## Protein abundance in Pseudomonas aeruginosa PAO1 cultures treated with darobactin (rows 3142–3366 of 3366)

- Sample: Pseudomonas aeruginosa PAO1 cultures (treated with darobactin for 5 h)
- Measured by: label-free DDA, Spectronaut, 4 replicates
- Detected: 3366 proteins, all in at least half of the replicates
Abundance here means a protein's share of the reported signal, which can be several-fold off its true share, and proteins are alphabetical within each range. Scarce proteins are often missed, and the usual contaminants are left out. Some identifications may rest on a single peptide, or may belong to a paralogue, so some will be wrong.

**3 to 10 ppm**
Gene	Accession	Description
arnD	Q9HY62	Probable 4-deoxy-4-formamido-L-arabinose-phosphoundecaprenol deformylase ArnD
arnT	Q9HY61	Undecaprenyl phosphate-alpha-4-amino-4-deoxy-L-arabinose arabinosyl transferase
aruI	Q9HUI8	Probable 2-ketoarginine decarboxylase AruI
bdlA	Q9I3S1	Biofilm dispersion protein BdlA
bfiR	Q9HWI5	BfiR
cat	P26841	Chloramphenicol acetyltransferase
ccmA	Q9I3N7	Cytochrome c biogenesis ATP-binding export protein CcmA
cobB1	Q9I4L0	NAD-dependent protein deacylase 1
cobP	Q9I466	Bifunctional adenosylcobalamin biosynthesis protein CobP
coxB	Q9I727	Cytochrome c oxidase subunit 2
cyaA	Q9HTS8	Adenylate cyclase
dgcB	Q9HTG5	DgcB, Dimethylglycine catabolism
earP	Q9HZZ1	Protein-arginine rhamnosyltransferase
glgA	Q9I1V0	Glycogen synthase
glmR	Q9HT24	GlmR transcriptional regulator
kdpE	Q9I388	Two-component response regulator KdpE
lpd3	Q9HUY1	Dihydrolipoyl dehydrogenase 3
metE	P57703	5-methyltetrahydropteroyltriglutamate--homocysteine methyltransferase
mltB1	Q9HVX3	Soluble and membrane-bound lytic transglycosylase
mmsR	P28809	MmsAB operon regulatory protein
moaB1	Q9HX98	Molybdenum cofactor biosynthesis protein B
morB	Q9HZR5	Morphinone reductase
narH	G3XD87	Respiratory nitrate reductase beta chain
nirJ	G3XD10	Heme d1 biosynthesis protein NirJ
nmoR	Q9HWH8	HTH-type transcriptional regulator NmoR
PA0040	Q9I792	POTRA domain-containing protein
PA0063	Q9I769	Aminopeptidase
PA0111	Q9I721	Transmembrane protein
PA0123	Q9I709	Probable transcriptional regulator
PA0147	Q9I6Y5	2-oxoglutarate-dependent ethylene/succinate-forming enzyme
PA0227	Q9I6R1	3-oxoadipate CoA-transferase
PA0307	Q9I6I4	DUF6436 domain-containing protein
PA0384	Q9I6B1	Uncharacterized protein
PA0457	Q9I661	Putative ATP-dependent zinc protease domain-containing protein
PA0479	Q9I639	Probable transcriptional regulator
PA0544	Q9I5Z2	Calcineurin-like phosphoesterase domain-containing protein
PA0574	Q9I5W2	Fido domain-containing protein
PA0732	Q9I5J7	L,D-TPase catalytic domain-containing protein
PA0739	Q9I5J0	Probable transcriptional regulator
PA0847	Q9I594	Diguanylate cyclase
PA1089	Q9I4P0	phosphoserine phosphatase
PA1116	Q9I4L9	S1 motif domain-containing protein
PA1139	Q9I4J6	SCP domain-containing protein
PA1158	Q9I4H9	histidine kinase
PA1195	Q9I4E3	N(G),N(G)-dimethylarginine dimethylaminohydrolase
PA1210	Q9I4C8	Putative quercetin 2,3-dioxygenase PA1210
PA1213	Q9I4C5	TauD/TfdA-like domain-containing protein
PA1223	Q9I4B5	Probable transcriptional regulator
PA1251	Q9I493	Probable chemotaxis transducer
PA1263	Q9I481	HTH cro/C1-type domain-containing protein
PA1280	Q9I464	Histidine phosphatase family protein
PA1303	Q9I441	Signal peptidase I
PA1349	Q9I3Z5	YCII-related domain-containing protein
PA1366	Q9I3X8	protein adenylyltransferase
PA1369	Q9I3X5	Uncharacterized protein
PA1450	Q9I3Q1	TPM domain-containing protein
PA1487	Q9I3M5	ATP:glycerol 3-phosphotransferase
PA1489	Q9I3M3	FAD/NAD(P)-binding oxidoreductase
PA1602	Q9I3B9	Probable oxidoreductase
PA1603	Q9I3B8	Probable transcriptional regulator
PA1613	Q9I3A9	TonB-dependent receptor
PA1628	Q9I394	Probable 3-hydroxyacyl-CoA dehydrogenase
PA1676	Q9I349	Transmembrane protein
PA1731	Q9I306	DUF403 domain-containing protein
PA1811	Q9I2T3	Probable solute-binding protein
PA1839	Q9I2Q6	Probable RNA methyltransferase PA1839
PA1877	Q9I2M0	Probable secretion protein
PA1884	Q9I2L3	Probable transcriptional regulator
PA1888	Q9I2K9	Alpha/beta hydrolase
PA1895	Q9I2K2	Uncharacterized protein
PA1897	Q9I2K0	Fatty acid hydroxylase domain-containing protein
PA2028	Q9I287	Probable transcriptional regulator
PA2066	Q9I249	DUF218 domain-containing protein
PA2072	Q9I243	Bifunctional diguanylate cyclase/phosphodiesterase
PA2120	Q9I1Z5	SnoaL-like domain-containing protein
PA2126	Q9I1Y9	ParB/Sulfiredoxin domain-containing protein
PA2166	Q9I1U9	DUF3509 domain-containing protein
PA2171	Q9I1U4	Hemerythrin-like domain-containing protein
PA2220	Q01610	Putative transcriptional regulator
PA2281	Q9I1J4	Probable transcriptional regulator
PA2285	Q9I1J0	Peptidase M48, Ste24p
PA2289	Q9I1I6	TonB-dependent receptor
PA2316	Q9I1F9	Probable transcriptional regulator
PA2359	Q9I1C0	Probable transcriptional regulator
PA2380	Q9I199	Uncharacterized protein
PA2381	Q9I198	DUF1654 domain-containing protein
PA2449	Q9I133	HTH-type transcriptional regulatory protein TyrR
PA2450	Q9I132	Secreted protein
PA2455	Q9I127	N-acetyltransferase domain-containing protein
PA2459	Q9I123	CdiIo1
PA2502	Q9I0Y0	Protein kinase domain-containing protein
PA2526	Q9I0V7	Probable Resistance-Nodulation-Cell Division (RND) efflux transporter
PA2543	Q9I0U1	Translocation and assembly module subunit TamA
PA2588	Q9I0P9	Probable transcriptional regulator
PA2610	Q9I0M8	GST C-terminal domain-containing protein
PA2651	Q9I0I7	AI-2E family transporter
PA2722	Q9I0C0	CENP-V/GFA domain-containing protein
PA2894	Q9HZV3	Translation initiation factor 2
PA3018	Q9HZI8	Uncharacterized protein
PA3197	Q9HZ43	SMC-Scp complex subunit ScpB
PA3206	Q9HZ34	histidine kinase
PA3251	Q9HYY9	Alkaline phosphatase family protein
PA3321	Q9HYS4	Probable transcriptional regulator
PA3338	Q9HYQ7	SelT/SelW/SelH family protein
PA3345	Q9HYQ0	HPt domain-containing protein
PA3346	Q9HYP9	Probable two-component response regulator
PA3433	Q9HYH2	Probable transcriptional regulator
PA3503	Q9HYA6	VOC domain-containing protein
PA3504	Q9HYA5	Probable aldehyde dehydrogenase
PA3515	Q9HY94	Uncharacterized protein
PA3594	Q9HY32	Probable transcriptional regulator
PA3598	Q9HY28	CN hydrolase domain-containing protein
PA3683	Q9HXV7	DUF72 domain-containing protein
PA3756	Q9HXN9	L,D-TPase catalytic domain-containing protein
PA3761	Q9HXN4	N-Acetyl-D-Glucosamine phosphotransferase system transporter
PA3778	Q9HXL7	Probable transcriptional regulator
PA3784	Q9HXL1	Natural product biosynthesis protein
PA3825	Q9HXH7	cyclic-guanylate-specific phosphodiesterase
PA3842	G3XD93	Probable chaperone
PA3956	Q9HX60	VOC domain-containing protein
PA4021	Q9HX06	Probable transcriptional regulator
PA4065	Q9HWW3	ABC transporter permease
PA4077	Q9HWV1	Probable transcriptional regulator
PA4183	Q9HWJ8	VOC family protein
PA4184	Q9HWJ7	Probable transcriptional regulator
PA4330	Q9HW71	Probable enoyl-CoA hydratase/isomerase
PA4354	Q9HW47	HTH arsR-type domain-containing protein
PA4380	Q9HW22	histidine kinase
PA4539	Q9HVN8	Cell division protein ZapE
PA4571	Q9HVL3	Probable cytochrome c
PA4589	Q9HVJ6	Probable outer membrane protein
PA4625	Q9HVG6	Filamentous haemagglutinin FhaB/tRNA nuclease CdiA-like TPS domain-containing protein
PA4658	Q9HVD4	DUF1722 domain-containing protein
PA4784	Q9HV24	Probable transcriptional regulator
PA4863	Q9HUV0	N-acetyltransferase domain-containing protein
PA4913	Q9HUQ0	Amino acid binding protein
PA4914	Q9HUP9	Probable transcriptional regulator
PA4965	Q9HUK0	TIGR02281 family clan AA aspartic protease
PA5094	Q9HU89	Quaternary amine transport ATP-binding protein
PA5179	Q9HU10	Probable transcriptional regulator
PA5293	Q9HTR1	Probable transcriptional regulator
PA5395	Q9HTG9	Nuclear transport factor 2 family protein
PA5527	Q9HT46	Knr4/Smi1-like domain-containing protein
pcrH	Q9I325	Regulatory protein PcrH
poxA	Q9HT60	AB hydrolase-1 domain-containing protein
purU2	Q9HTE4	Formyltetrahydrofolate deformylase
rbsB	Q9I2F8	D-ribose/D-allose-binding protein
recX	P37860	Regulatory protein RecX
rhlC	Q9I4K5	Rhamnosyltransferase 2
rtcR	Q9HVK3	Transcriptional regulator RtcR
tesA	Q9HZY8	Esterase TesA
trpI	P11720	HTH-type transcriptional regulator TrpI
tse1	Q9I2Q1	Peptidoglycan amidase Tse1
ubiA	Q9HTK0	4-hydroxybenzoate octaprenyltransferase
wspC	Q9HXT5	Probable biofilm formation methyltransferase WspC
xcpU	Q00515	Type II secretion system protein H
ybeY	Q9HX37	Endoribonuclease YbeY
yfiR	Q9I4L4	Negative regulator YfiR

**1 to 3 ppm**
Gene	Accession	Protein
amiR	P10932	Aliphatic amidase regulator
aroP1	Q9HZK5	Aromatic amino acid transport protein AroP
atuA	Q9HZW1	Expressed protein with apparent function in citronellol catabolism
atuG	Q9HZV5	Short chain dehydrogenase involved in catabolism of citronellol
flgM	Q9HYP5	Negative regulator of flagellin synthesis
flhB	Q9I3Q2	Flagellar biosynthetic protein FlhB
gatC	Q9HVT9	Glutamyl-tRNA(Gln) amidotransferase subunit C
ospR	Q9I018	OspR
PA0028	Q9I7A2	Lipoprotein
PA0163	Q9I6W9	Probable transcriptional regulator
PA0190	Q9I6U4	Acid phosphatase
PA0310	Q9I6I1	Fe2OG dioxygenase domain-containing protein
PA0575	Q9I5W1	Bifunctional diguanylate cyclase/phosphodiesterase
PA0729	Q9I5J9	Type II toxin-antitoxin system RelE/ParE family toxin
PA0803	Q9I5D5	VOC domain-containing protein
PA0841	Q9I599	DegV domain-containing protein
PA0922	Q9I535	Transcriptional regulator
PA1020	Q9I4V4	Probable acyl-CoA dehydrogenase
PA1050	Q9I4S4	CdaR family transcriptional regulator
PA1167	Q9I4H0	Alginate lyase 2 domain-containing protein
PA1299	Q9I445	UPF0260 protein PA1299
PA1639	Q9I386	DUF4893 domain-containing protein
PA1870	Q9I2M6	Phosphotransferase system, HPr-related protein
PA1887	Q9I2L0	Secreted protein
PA1921	Q9I2I3	Methyltransferase domain-containing protein
PA1991	Q9I2B8	Probable iron-containing alcohol dehydrogenase
PA2076	Q9I239	Probable transcriptional regulator
PA2123	Q9I1Z2	Probable transcriptional regulator
PA2167	Q9I1U8	DUF3182 family protein
PA2169	Q9I1U6	DUF2383 domain-containing protein
PA2269	Q9I1K4	Major facilitator superfamily (MFS) profile domain-containing protein
PA2369	Q9I1B0	Type VI secretion system baseplate subunit TssF
PA2475	Q9I107	Probable cytochrome P450
PA2490	Q9I0Z2	Cupin type-2 domain-containing protein
PA2704	Q9I0D8	Probable transcriptional regulator
PA2716	Q9I0C6	Probable FMN oxidoreductase
PA2794	G3XCV3	Pseudaminidase
PA2846	Q9HZZ7	Probable transcriptional regulator
PA3015	Q9HZJ1	F0F1-type ATP synthase subunit beta
PA3180	Q9HZ54	Nudix hydrolase domain-containing protein
PA3500	Q9HYA9	Rieske domain-containing protein
PA3894	Q9HXB9	Probable outer membrane protein
PA4143	Q9HWN8	Probable toxin transporter
PA4332	Q9HW69	diguanylate cyclase
PA4379	Q9HW23	Methyltransferase domain-containing protein
PA4909	Q9HUQ4	High-affinity branched-chain amino acid transport ATP-binding protein
PA4979	Q9HUI6	Probable acyl-CoA dehydrogenase
PA4986	Q9HUH9	Probable oxidoreductase
PA5270	Q9HTT0	Solute-binding protein family 3/N-terminal domain-containing protein
PA5290	Q9HTR4	MCM domain-containing protein
PA5305	Q9HTP9	DUF1318 domain-containing protein
PA5400	Q9HTG4	Probable electron transfer flavoprotein alpha subunit
pfeR	Q04803	Transcriptional activator protein PfeR
phnN	Q9HYM8	Ribose 1,5-bisphosphate phosphokinase PhnN
phzA2	Q9I2J9	Phenazine biosynthesis protein PhzA2
pobA	P20586	p-hydroxybenzoate hydroxylase
pprA	Q9HWA7	Two-component sensor PprA
pqqE	Q9I2C0	PqqA peptide cyclase
pqqF	Q9I2D2	Coenzyme PQQ synthesis protein F
tusA	Q9I3F3	Sulfur carrier protein TusA
ubiU	Q9HXA0	Ubiquinone biosynthesis protein UbiU
ubiV	Q9HXA1	Ubiquinone biosynthesis protein UbiV
vqsM	Q9I1P2	HTH-type transcriptional regulator VqsM

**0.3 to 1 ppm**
Gene name	Accession	Description
nbdA	Q9HYT3	Cyclic di-GMP phosphodiesterase NbdA
PA0272	Q9I6L8	Probable transcriptional regulator
PA1612	Q9I3B0	ABC transporter substrate-binding protein
PA2024	P23205	Uncharacterized protein PA2024